## GstD9 (Glutathione S transferase D9, isoform A), Drosophila melanogaster

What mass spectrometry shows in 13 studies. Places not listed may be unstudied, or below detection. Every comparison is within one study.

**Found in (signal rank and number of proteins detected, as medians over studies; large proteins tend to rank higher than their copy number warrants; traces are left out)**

* testis [rank 370 of 5700 (1 study)]
* midgut [rank 460 of 1900 (2 studies, 420 to 490)]
* larva [rank 1000 of 5100 (2 studies, 960 to 1000)]
* prepupa [rank 1300 of 6900 (1 study)]
* S2 cells [rank 610 of 1400 (1 study)]
* S2 cells (Drosophila melanogaster with Cricket paralysis virus) [rank 630 of 1400 (1 study)]
* whole body [rank 2000 of 4900 (2 studies, 1200 to 2900)]
* head [rank 2300 of 5300 (3 studies, 1200 to 3500)]
* S2R+ cells [rank 2600 of 4200 (1 study)]

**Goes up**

* dissected guts of adult female Drosophila melanogaster | P. entomophila infection (16 h) vs uninfected | 1.6× (n=5)
* whole third instar Drosophila melanogaster larvae | POLγ exonuclease-deficient mtDNA mutator vs tamas wild-type control | 1.7× (n=4)
* Drosophila S2R+ cells | Virilizer knockdown vs lacZ control knockdown | 1.6× (n=4)
* whole Drosophila melanogaster flies | Acetobacter recolonization vs germ-free | 3.1× (n=3)